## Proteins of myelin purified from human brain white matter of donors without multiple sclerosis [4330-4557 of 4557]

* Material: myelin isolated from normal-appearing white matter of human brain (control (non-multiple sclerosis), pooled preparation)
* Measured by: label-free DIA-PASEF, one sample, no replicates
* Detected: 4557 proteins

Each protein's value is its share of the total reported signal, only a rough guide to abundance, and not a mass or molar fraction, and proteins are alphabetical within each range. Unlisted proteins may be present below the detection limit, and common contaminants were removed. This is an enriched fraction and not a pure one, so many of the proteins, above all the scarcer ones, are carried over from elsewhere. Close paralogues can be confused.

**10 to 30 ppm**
* Alpha-1B-glycoprotein (A1BG) [P04217]: usual location: secreted
* Serine/threonine-protein kinase LMTK1 (AATK) [Q6ZMQ8]: usual location: membrane and cytoplasm
* Adenosine deaminase (ADA) [P00813]: usual location: cell membrane and cell junction
* Adipose-secreted signaling protein (ADISSP) [Q9GZN8]: usual location: secreted
* Adenosylhomocysteinase 3 (AHCYL2) [Q96HN2]: usual location: cytoplasm and microsome
* Adenylate kinase 2, mitochondrial (AK2) [P54819]: usual location: mitochondrion
* Anaphase-promoting complex subunit 5 (ANAPC5) [Q9UJX4]: usual location: nucleus and cytoplasm
* AP-3 complex subunit sigma-2 (AP3S2) [P59780]: usual location: Golgi and cytoplasmic vesicle membrane
* AP-5 complex subunit beta-1 (AP5B1) [Q2VPB7]
* AP-5 complex subunit mu-1 (AP5M1) [Q9H0R1]: usual location: cytoplasm and cytosol
* Apoptosis inhibitor 5 (API5) [Q9BZZ5]: usual location: nucleus and cytoplasm
* Caytaxin (ATCAY) [Q86WG3]: usual location: cell projection and axon
* Lipid droplet-regulating VLDL assembly factor AUP1 (AUP1) [Q9Y679]: usual location: endoplasmic reticulum and lipid droplet
* BLOC-1-related complex subunit 7 (BORCS7) [Q96B45]: usual location: lysosome
* BRCA1-associated protein (BRAP) [Q7Z569]: usual location: cytoplasm
* UPF0598 protein C8orf82 (C8orf82) [Q6P1X6]
* Caveolae-associated protein 2 (CAVIN2) [O95810]: usual location: cytoplasm and cytosol
* Cdc42 effector protein 4 (CDC42EP4) [Q9H3Q1]: usual location: endomembrane system and cytoplasm
* Cyclin-dependent kinase 4 (CDK4) [P11802]: usual location: cytoplasm and nucleus
* Centrosomal protein of 41 kDa (CEP41) [Q9BYV8]: usual location: cytoplasm and cytoskeleton
* ATP-dependent Clp protease proteolytic subunit, mitochondrial (CLPP) [Q16740]: usual location: mitochondrion
* CCR4-NOT transcription complex subunit 9 (CNOT9) [Q92600]: usual location: nucleus and cytoplasm
* Conserved oligomeric Golgi complex subunit 2 (COG2) [Q14746]: usual location: Golgi
* Collagen alpha-2(VI) chain (COL6A2) [P12110]: usual location: secreted and extracellular space
* CUE domain-containing protein 1 (CUEDC1) [Q9NWM3]
* Lanosterol 14-alpha demethylase (CYP51A1) [Q16850]: usual location: endoplasmic reticulum and microsome membrane
* ATP-dependent RNA helicase DDX39A (DDX39A) [O00148]: usual location: nucleus and cytoplasm
* Probable ATP-dependent RNA helicase DDX5 (DDX5) [P17844]: usual location: nucleus and nucleolus
* Derlin-1 (DERL1) [Q9BUN8]: usual location: endoplasmic reticulum
* Dynein axonemal assembly factor 5 (DNAAF5) [Q86Y56]: usual location: cytoplasm and dynein axonemal particle
* Dipeptidyl peptidase 2 (DPP7) [Q9UHL4]: usual location: lysosome and cytoplasmic vesicle
* Protein C-mannosyl-transferase DPY19L3 (DPY19L3) [Q6ZPD9]: usual location: endoplasmic reticulum
* Etoposide-induced protein 2.4 homolog (EI24) [O14681]: usual location: nucleus and cytoplasm
* Nucleoside diphosphate phosphatase ENTPD5 (ENTPD5) [O75356]: usual location: endoplasmic reticulum and secreted
* Junctional adhesion molecule A (F11R) [Q9Y624]: usual location: cell junction and tight junction
* rRNA 2'-O-methyltransferase fibrillarin (FBL) [P22087]: usual location: nucleus and nucleolus
* F-box/LRR-repeat protein 17 (FBXL17) [Q9UF56]: usual location: cytoplasm and nucleus
* F-box/LRR-repeat protein 18 (FBXL18) [Q96ME1]
* Ferry endosomal RAB5 effector complex subunit 3 (FERRY3) [Q9NQ89]: usual location: cytoplasm and early endosome
* Fibroblast growth factor receptor 2 (FGFR2) [P21802]: usual location: cell membrane and Golgi
* Far upstream element-binding protein 3 (FUBP3) [Q96I24]: usual location: nucleus
* N-acetylgalactosamine kinase (GALK2) [Q01415]
* ARF GTPase-activating protein GIT2 (GIT2) [Q14161]
* Integral membrane protein GPR180 (GPR180) [Q86V85]: usual location: membrane
* Guanylate cyclase soluble subunit alpha-1 (GUCY1A1) [Q02108]: usual location: cytoplasm
* Heterogeneous nuclear ribonucleoprotein L (HNRNPL) [P14866]: usual location: nucleus and nucleoplasm
* Serine protease hepsin (HPN) [P05981]: usual location: cell membrane and apical cell membrane
* IQ calmodulin-binding motif-containing protein 1 (IQCB1) [Q15051]: usual location: cytoplasm and cytoskeleton
* Integrin alpha-1 (ITGA1) [P56199]: usual location: membrane
* Intersectin-2 (ITSN2) [Q9NZM3]: usual location: cytoplasm
* Importin subunit alpha-1 (KPNA2) [P52292]: usual location: cytoplasm and nucleus
* Kynureninase (KYNU) [Q16719]: usual location: cytoplasm and cytosol
* Laminin subunit gamma-1 (LAMC1) [P11047]: usual location: secreted and extracellular space
* Probable D-lactate dehydrogenase, mitochondrial (LDHD) [Q86WU2]: usual location: mitochondrion
* Leucine-rich repeat and calponin homology domain-containing protein 2 (LRCH2) [Q5VUJ6]
* LYR motif-containing protein 9 (LYRM9) [A8MSI8]
* Protein MEMO1 (MEMO1) [Q9Y316]
* Microsomal glutathione S-transferase 1 (MGST1) [P10620]: usual location: endoplasmic reticulum and mitochondrion
* E3 ubiquitin-protein ligase MIB2 (MIB2) [Q96AX9]: usual location: cytoplasm and endosome
* DBH-like monooxygenase protein 1 (MOXD1) [Q6UVY6]: usual location: endoplasmic reticulum
* Large ribosomal subunit protein uL14m (MRPL14) [Q6P1L8]: usual location: mitochondrion
* Large ribosomal subunit protein bL27m (MRPL27) [Q9P0M9]: usual location: mitochondrion
* Large ribosomal subunit protein uL3m (MRPL3) [P09001]: usual location: mitochondrion
* Large ribosomal subunit protein mL43 (MRPL43) [Q8N983]: usual location: mitochondrion
* Metallothionein-2 (MT2A/MT1G/MT1X) [P02795]
* Myelin regulatory factor (MYRF) [Q9Y2G1]: usual location: endoplasmic reticulum and nucleus
* N-alpha-acetyltransferase 10 (NAA10) [P41227]: usual location: cytoplasm and nucleus
* Nuclear factor 1 C-type (NFIC) [P08651]: usual location: nucleus
* Protein Niban 2 (NIBAN2) [Q96TA1]: usual location: cytoplasm and cytosol
* 60S ribosomal export protein NMD3 (NMD3) [Q96D46]: usual location: cytoplasm and nucleus
* Neurexin-3 (NRXN3) [Q9Y4C0]: usual location: presynaptic cell membrane
* Nuclear pore complex protein Nup205 (NUP205) [Q92621]: usual location: nucleus and nuclear pore complex
* Oxysterol-binding protein-related protein 7 (OSBPL7) [Q9BZF2]: usual location: cytoplasm and cytosol
* Platelet-activating factor acetylhydrolase 2, cytoplasmic (PAFAH2) [Q99487]: usual location: cytoplasm and membrane
* cAMP and cAMP-inhibited cGMP 3',5'-cyclic phosphodiesterase 10A (PDE10A) [Q9Y233]: usual location: cytoplasm and cytosol
* Peptide deformylase, mitochondrial (PDF) [Q9HBH1]: usual location: mitochondrion
* [Pyruvate dehydrogenase (acetyl-transferring)] kinase isozyme 4, mitochondrial (PDK4) [Q16654]: usual location: mitochondrion
* GPI inositol-deacylase (PGAP1) [Q75T13]: usual location: endoplasmic reticulum
* Phosphatidylinositol 4-kinase beta (PI4KB) [Q9UBF8]: usual location: endomembrane system and mitochondrion
* GPI ethanolamine phosphate transferase 2, catalytic subunit (PIGG) [Q5H8A4]: usual location: endoplasmic reticulum
* Procollagen-lysine,2-oxoglutarate 5-dioxygenase 1 (PLOD1) [Q02809]: usual location: rough endoplasmic reticulum membrane
* Pleiotropic regulator 1 (PLRG1) [O43660]: usual location: nucleus
* Phosphomannomutase 2 (PMM2) [O15305]: usual location: cytoplasm
* DNA-directed RNA polymerase II subunit RPB2 (POLR2B) [P30876]: usual location: nucleus
* Proline-rich transmembrane protein 3 (PRRT3) [Q5FWE3]: usual location: membrane
* Prostaglandin F2 receptor negative regulator (PTGFRN) [Q9P2B2]: usual location: endoplasmic reticulum and Golgi
* Tyrosine-protein phosphatase non-receptor type 12 (PTPN12) [Q05209]: usual location: cytoplasm and cell junction
* Rab-3A-interacting protein (RAB3IP) [Q96QF0]: usual location: cytoplasm and nucleus
* UV excision repair protein RAD23 homolog A (RAD23A) [P54725]: usual location: nucleus
* Reticulophagy regulator 2 (RETREG2) [Q8NC44]: usual location: endoplasmic reticulum
* RAB6A-GEF complex partner protein 2 (RGP1) [Q92546]: usual location: cytoplasm and cytosol
* Small ribosomal subunit protein eS21 (RPS21) [P63220]: usual location: cytoplasm and cytosol
* Sphingosine 1-phosphate receptor 1 (S1PR1) [P21453]: usual location: cell membrane and endosome
* Deoxynucleoside triphosphate triphosphohydrolase SAMHD1 (SAMHD1) [Q9Y3Z3]: usual location: nucleus and chromosome
* Sodium channel regulatory subunit beta-3 (SCN3B) [Q9NY72]: usual location: cell membrane
* Secernin-2 (SCRN2) [Q96FV2]
* Serpin B5 (SERPINB5) [P36952]: usual location: secreted and extracellular space
* SH2 domain-containing adapter protein B (SHB) [Q15464]: usual location: cytoplasm and cell membrane
* Solute carrier family 25 member 36 (SLC25A36) [Q96CQ1]: usual location: mitochondrion
* Mitochondrial outer membrane protein SLC25A46 (SLC25A46) [Q96AG3]: usual location: mitochondrion
* Equilibrative nucleoside transporter 1 (SLC29A1) [Q99808]: usual location: basolateral cell membrane and apical cell membrane
* Structural maintenance of chromosomes protein 1A (SMC1A) [Q14683]: usual location: nucleus and chromosome
* Telomerase-binding protein EST1A (SMG6) [Q86US8]: usual location: nucleus and nucleolus
* Sorting nexin-13 (SNX13) [Q9Y5W8]: usual location: early endosome membrane
* Cytospin-A (SPECC1L) [Q69YQ0]: usual location: cytoplasm and cytoskeleton
* Spatacsin (SPG11) [Q96JI7]: usual location: cytoplasm and cytosol
* Serine/threonine-protein kinase 11-interacting protein (STK11IP) [Q8N1F8]: usual location: cytoplasm
* Synaptotagmin-like protein 4 (SYTL4) [Q96C24]: usual location: membrane and cell membrane
* Transducin beta-like protein 2 (TBL2) [Q9Y4P3]
* TRPM8 channel-associated factor 1 (TCAF1) [Q9Y4C2]: usual location: cell membrane
* Transcription factor EB (TFEB) [P19484]: usual location: nucleus and cytoplasm
* Transmembrane protein 11, mitochondrial (TMEM11) [P17152]: usual location: mitochondrion
* Putative divalent cation/proton antiporter TMEM165 (TMEM165) [Q9HC07]: usual location: Golgi
* Tumor suppressor candidate 2 (TUSC2) [O75896]
* Thioredoxin domain-containing protein 15 (TXNDC15) [Q96J42]: usual location: cell projection and cilium membrane
* Valine--tRNA ligase, mitochondrial (VARS2) [Q5ST30]: usual location: mitochondrion
* Neurosecretory protein VGF (VGF) [O15240]: usual location: secreted and cytoplasmic vesicle
* Putative WAS protein family homolog 3 (WASH3P/WASH2P) [C4AMC7]: usual location: early endosome and early endosome membrane

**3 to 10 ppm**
* Double-stranded RNA-specific adenosine deaminase (ADAR) [P55265]: usual location: cytoplasm and nucleus
* Uncharacterized aarF domain-containing protein kinase 5 (ADCK5) [Q3MIX3]: usual location: membrane
* Alpha-methylacyl-CoA racemase (AMACR) [Q9UHK6]: usual location: peroxisome and mitochondrion
* Ankyrin repeat and LEM domain-containing protein 2 (ANKLE2) [Q86XL3]: usual location: endoplasmic reticulum
* Ankyrin repeat domain-containing protein 39 (ANKRD39) [Q53RE8]
* AP-4 complex subunit epsilon-1 (AP4E1) [Q9UPM8]: usual location: Golgi
* Rho guanine nucleotide exchange factor 40 (ARHGEF40) [Q8TER5]: usual location: cytoplasm
* Actin-related protein 2/3 complex subunit 1B (ARPC1B) [O15143]: usual location: cytoplasm and cytoskeleton
* Arf-GAP with SH3 domain, ANK repeat and PH domain-containing protein 2 (ASAP2) [O43150]: usual location: cytoplasm and Golgi
* Polyamine-transporting ATPase 13A2 (ATP13A2) [Q9NQ11]: usual location: lysosome and late endosome membrane
* Voltage-dependent L-type calcium channel subunit beta-4 (CACNB4) [O00305]
* Probable cysteine--tRNA ligase, mitochondrial (CARS2) [Q9HA77]: usual location: mitochondrion
* Calpastatin (CAST) [P20810]
* CD109 antigen (CD109) [Q6YHK3]: usual location: cell membrane
* Cyclin-dependent kinase 17 (CDK17) [Q00537]
* Cyclin-dependent kinase inhibitor 1B (CDKN1B) [P46527]: usual location: nucleus and cytoplasm
* Centrosomal protein of 44 kDa (CEP44) [Q9C0F1]: usual location: cytoplasm and cytoskeleton
* Secretogranin-1 (CHGB) [P05060]: usual location: secreted
* CCHC-type zinc finger nucleic acid binding protein (CNBP) [P62633]: usual location: nucleus and cytoplasm
* Copine-8 (CPNE8) [Q86YQ8]
* Protein crumbs homolog 2 (CRB2) [Q5IJ48]: usual location: apical cell membrane and cytoplasm
* CREB-regulated transcription coactivator 3 (CRTC3) [Q6UUV7]: usual location: nucleus and cytoplasm
* Centriolar satellite-associated tubulin polyglutamylase complex regulator 1 (CSTPP1) [Q9H6J7]: usual location: cytoplasm and cytoskeleton
* Cathepsin Z (CTSZ) [Q9UBR2]: usual location: lysosome
* D-aspartate oxidase (DDO) [Q99489]: usual location: peroxisome and cytoplasm
* C-myc promoter-binding protein (DENND4A) [Q7Z401]: usual location: nucleus
* H/ACA ribonucleoprotein complex subunit DKC1 (DKC1) [O60832]: usual location: nucleus and nucleolus
* Disks large homolog 3 (DLG3) [Q92796]
* DnaJ homolog subfamily B member 12 (DNAJB12) [Q9NXW2]: usual location: endoplasmic reticulum and nucleus
* tRNA-dihydrouridine(20) synthase [NAD(P)+]-like (DUS2) [Q9NX74]: usual location: cytoplasm and endoplasmic reticulum
* Protein EFR3 homolog A (EFR3A) [Q14156]: usual location: cell membrane and cytoplasm
* Eukaryotic translation initiation factor 4B (EIF4B) [P23588]
* Bifunctional glutamate/proline--tRNA ligase (EPRS1) [P07814]: usual location: cytoplasm and cytosol
* Ergosterol biosynthetic protein 28 homolog (ERG28) [Q9UKR5]: usual location: endoplasmic reticulum
* Exosome complex component CSL4 (EXOSC1) [Q9Y3B2]: usual location: nucleus and nucleolus
* Coagulation factor XIII A chain (F13A1) [P00488]: usual location: cytoplasm and secreted
* Fibrinogen alpha chain (FGA) [P02671]: usual location: secreted
* FERM domain-containing protein 4B (FRMD4B) [Q9Y2L6]: usual location: cytoplasm and cytoskeleton
* Protein Aster-B (GRAMD1B) [Q3KR37]: usual location: endoplasmic reticulum and cell membrane
* Histone H1.10 (H1-10) [Q92522]: usual location: nucleus and chromosome
* Homer protein homolog 3 (HOMER3) [Q9NSC5]: usual location: cytoplasm and postsynaptic density
* Intercellular adhesion molecule 5 (ICAM5) [Q9UMF0]: usual location: membrane
* NF-kappa-B essential modulator (IKBKG) [Q9Y6K9]: usual location: cytoplasm and nucleus
* Integrin alpha-7 (ITGA7) [Q13683]: usual location: membrane
* Inter-alpha-trypsin inhibitor heavy chain H3 (ITIH3) [Q06033]: usual location: secreted
* G protein-activated inward rectifier potassium channel 3 (KCNJ9) [Q92806]: usual location: membrane
* Kelch-like protein 9 (KLHL9/KLHL13) [Q9P2J3]
* Low-density lipoprotein receptor-related protein 4 (LRP4) [O75096]: usual location: cell membrane
* Putative RNA-binding protein Luc7-like 2 (LUC7L2) [Q9Y383]: usual location: nucleus and nucleoplasm
* Tyrosine-protein kinase Lyn (LYN) [P07948]: usual location: cell membrane and nucleus
* Mitogen-activated protein kinase kinase kinase 7 (MAP3K7) [O43318]: usual location: cytoplasm and cell membrane
* Mitochondrial antiviral-signaling protein (MAVS) [Q7Z434]: usual location: mitochondrion and peroxisome
* Mini-chromosome maintenance complex-binding protein (MCMBP) [Q9BTE3]: usual location: nucleus
* Methyl-CpG-binding protein 2 (MECP2) [P51608]: usual location: nucleus
* Methylmalonic aciduria type A protein, mitochondrial (MMAA) [Q8IVH4]: usual location: mitochondrion and cytoplasm
* Molybdopterin synthase catalytic subunit (MOCS2) [O96007]: usual location: cytoplasm and cytosol
* MAGUK p55 subfamily member 7 (MPP7) [Q5T2T1]: usual location: membrane and lateral cell membrane
* Myosin phosphatase Rho-interacting protein (MPRIP) [Q6WCQ1]: usual location: cytoplasm and cytoskeleton
* Large ribosomal subunit protein uL18m (MRPL18) [Q9H0U6]: usual location: mitochondrion
* Large ribosomal subunit protein uL30m (MRPL30) [Q8TCC3]: usual location: mitochondrion
* Small ribosomal subunit protein mS31 (MRPS31) [Q92665]: usual location: mitochondrion
* Protein MTSS 2 (MTSS2) [Q765P7]: usual location: cytoplasm and cell projection
* Nucleolar protein 56 (NOP56) [O00567]: usual location: nucleus and nucleolus
* Nardilysin (NRDC) [O43847]: usual location: mitochondrion and cell projection
* Nucleoporin NUP188 (NUP188) [Q5SRE5]: usual location: nucleus and nuclear pore complex
* Nuclear pore complex protein Nup88 (NUP88) [Q99567]: usual location: nucleus and nuclear pore complex
* ADP-ribose glycohydrolase OARD1 (OARD1) [Q9Y530]: usual location: nucleus and nucleoplasm
* Proteasomal ATPase-associated factor 1 (PAAF1) [Q9BRP4]
* Serine/threonine-protein kinase PAK 3 (PAK3) [O75914]: usual location: cytoplasm
* Membrane progestin receptor beta (PAQR8) [Q8TEZ7]: usual location: cell membrane
* Peptidase inhibitor 16 (PI16) [Q6UXB8]: usual location: secreted
* Plakophilin-1 (PKP1) [Q13835]: usual location: cell junction and desmosome
* Phospholipase A and acyltransferase 4 (PLAAT4) [Q9UL19]: usual location: membrane
* DNA-directed RNA polymerase, mitochondrial (POLRMT) [O00411]: usual location: mitochondrion
* Protein O-mannose kinase (POMK) [Q9H5K3]: usual location: endoplasmic reticulum
* Protein phosphatase 1F (PPM1F) [P49593]
* Neurabin-1 (PPP1R9A) [Q9ULJ8]: usual location: cytoplasm and cytoskeleton
* cAMP-dependent protein kinase type II-alpha regulatory subunit (PRKAR2A) [P13861]: usual location: cytoplasm and cell membrane
* Proteasome activator complex subunit 4 (PSME4) [Q14997]: usual location: cytoplasm and cytosol
* Paraspeckle component 1 (PSPC1) [Q8WXF1]: usual location: nucleus and nucleolus
* Protein prenyltransferase alpha subunit repeat-containing protein 1 (PTAR1) [Q7Z6K3]
* Receptor-type tyrosine-protein phosphatase C (PTPRC) [P08575]: usual location: cell membrane and membrane raft
* Receptor-type tyrosine-protein phosphatase T (PTPRT) [O14522]: usual location: membrane
* Ras-related protein Rab-15 (RAB15) [P59190]: usual location: cell membrane
* Ras-related protein Rab-32 (RAB32) [Q13637]: usual location: mitochondrion and cytoplasmic vesicle
* E3 SUMO-protein ligase RanBP2 (RANBP2) [P49792]: usual location: nucleus and nuclear pore complex
* RCC1-like G exchanging factor-like protein (RCC1L) [Q96I51]: usual location: mitochondrion
* Raftlin (RFTN1) [Q14699]: usual location: cell membrane and cytoplasm
* GTP-binding protein Rit2 (RIT2) [Q99578]: usual location: nucleus and cell membrane
* 2-5A-dependent ribonuclease (RNASEL) [Q05823]: usual location: cytoplasm and mitochondrion
* RNA polymerase II-associated protein 1 (RPAP1) [Q9BWH6]: usual location: nucleus
* Selenide, water dikinase 1 (SEPHS1) [P49903]: usual location: cell membrane and nucleus
* Plasma protease C1 inhibitor (SERPING1) [P05155]: usual location: secreted
* Signal-induced proliferation-associated 1-like protein 2 (SIPA1L2) [Q9P2F8]
* Solute carrier family 25 member 35 (SLC25A35) [Q3KQZ1]: usual location: mitochondrion
* Sodium-dependent multivitamin transporter (SLC5A6) [Q9Y289]: usual location: cell membrane and apical cell membrane
* StAR-related lipid transfer protein 13 (STARD13) [Q9Y3M8]: usual location: cytoplasm and membrane
* Stathmin-2 (STMN2) [Q93045]: usual location: cytoplasm and perinuclear region
* Stonin-2 (STON2) [Q8WXE9]: usual location: cytoplasm and membrane
* Ras/Rap GTPase-activating protein SynGAP (SYNGAP1) [Q96PV0]
* Antigen peptide transporter 2 (TAP2) [Q03519]: usual location: endoplasmic reticulum
* AP-4 complex accessory subunit Tepsin (TEPSIN) [Q96N21]: usual location: Golgi and cytoplasmic vesicle
* Threonine synthase-like 2 (THNSL2) [Q86YJ6]: usual location: secreted
* EKC/KEOPS complex subunit TP53RK (TP53RK) [Q96S44]: usual location: cytoplasm and nucleus
* Tripartite motif-containing protein 46 (TRIM46) [Q7Z4K8]: usual location: cell projection and axon
* Tetratricopeptide repeat protein 27 (TTC27) [Q6P3X3]
* Tubulin alpha-1A chain (TUBA1A) [Q71U36]: usual location: cytoplasm and cytoskeleton
* Splicing factor U2AF 35 kDa subunit (U2AF1) [Q01081]: usual location: nucleus
* NEDD8-conjugating enzyme UBE2F (UBE2F) [Q969M7]
* Zinc finger CCCH domain-containing protein 7A (ZC3H7A) [Q8IWR0]: usual location: nucleus